# PDS5B – Sister chromatid cohesion protein PDS5 homolog B in Gallus gallus

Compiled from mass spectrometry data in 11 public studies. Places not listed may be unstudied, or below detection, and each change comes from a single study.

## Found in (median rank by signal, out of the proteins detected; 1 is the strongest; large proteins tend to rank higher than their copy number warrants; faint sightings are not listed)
- bursa of Fabricius (Gallus gallus with Reticuloendotheliosis virus)  rank 160 of 5600 (1 study)
- DT40 cells  rank 660 of 5100 (2 studies, 410 to 910)
- chondrogenic micromass culture  rank 960 of 5900 (1 study)
- DF-1 cells (Gallus gallus with Infectious bursal disease virus)  rank 710 of 2900 (1 study)
- midbrain  rank 1100 of 5800 (1 study)
- DF-1 cells  rank 800 of 2800 (1 study)
- embryonic fibroblasts  rank 1100 of 2300 (1 study)
- liver  rank 2100 of 5300 (1 study)
- brain  rank 3400 of 6300 (1 study)

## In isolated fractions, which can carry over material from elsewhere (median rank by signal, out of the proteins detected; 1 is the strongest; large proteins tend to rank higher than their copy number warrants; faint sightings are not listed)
- cultured cells, chromosome scaffold  rank 44 of 300 (1 study)
- DT40 cells, chromatin  rank 420 of 4200 (1 study)

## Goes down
- day 15 vs day 1 of chondrogenic culture, in chondrogenic micromass cultures from chicken embryonic limb bud chondroprogenitor cells: 1.8-fold (n=3)

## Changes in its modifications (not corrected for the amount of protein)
- S1281 phosphorylation (Q5F3U9): 4 h incubation at 37.8 °C vs diapause, in chicken embryos (blastoderm): 1.5-fold higher (n=3)